**nusB – Transcription antitermination protein NusB in Pseudomonas aeruginosa**

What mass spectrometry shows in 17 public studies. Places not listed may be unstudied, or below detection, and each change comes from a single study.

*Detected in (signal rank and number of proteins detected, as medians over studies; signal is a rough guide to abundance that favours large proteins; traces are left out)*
* cultured cells (Pseudomonas aeruginosa with Pseudomonas phage phiKZ) | #510 of 3000 (2 studies, 450 to 570)
* cultured cells (Pseudomonas aeruginosa with Pseudomonas phage WCHPA-P1) | #580 of 3400 (1 study)
* intracellular in epithelial cells (Pseudomonas aeruginosa with Homo sapiens) | #920 of 4200 (1 study)
* cultured cells | #1000 of 2800 (13 studies, middle half 640 to 1000)

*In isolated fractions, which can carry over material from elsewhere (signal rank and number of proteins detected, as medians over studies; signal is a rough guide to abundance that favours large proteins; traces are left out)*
* cultured cells, soluble fraction | #320 of 2200 (1 study)

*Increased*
* Pseudomonas aeruginosa UCBPP-PA14 cells in MOPS minimal medium; nutrient-replete growth vs 48 h nitrogen starvation: 1.6x (n=4)

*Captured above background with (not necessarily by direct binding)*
* probe-labelled, biotin-enriched proteins from Pseudomonas aeruginosa PAO1 cells; heme probe IW02 vs DMSO: 4.1x (n=4)